## Zymomonas mobilis ZMO0612, Basal-body rod modification protein FlgD

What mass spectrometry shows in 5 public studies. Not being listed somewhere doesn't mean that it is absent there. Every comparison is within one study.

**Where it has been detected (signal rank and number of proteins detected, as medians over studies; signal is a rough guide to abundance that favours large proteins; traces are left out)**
* cultured cells	no. 760 of 1500 (4 studies, 540 to 1000)

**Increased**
* minimal vs rich medium, anaerobic, growth phase — Zymomonas mobilis ZM4 cells grown in minimal medium with glucose vs Zymomonas mobilis ZM4 cells grown in rich medium with glucose — 1.7x (n=3)
* minimal vs rich medium, anaerobic, stationary phase — Zymomonas mobilis ZM4 cells grown in minimal medium with glucose vs Zymomonas mobilis ZM4 cells grown in rich medium with glucose — 2x (n=3)

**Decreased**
* cellobiose-adapted growth vs glucose growth — extracellular fraction (culture supernatant) of Zymomonas mobilis ZM4 expressing Caulobacter crescentus glycosyl hydrolase GH3 — 2.1x (n=3)
* ammonium-limited shift to N2 fixation (1 h) vs ammonium-replete control at 1 h — anaerobic minimal-medium cultures of Zymomonas mobilis ZM4 grown on glucose — 1.7x (n=2)
* 100% hydrolysate vs minimal medium — Zymomonas mobilis ZM4 cultures grown anaerobically — 2.2x (n=3)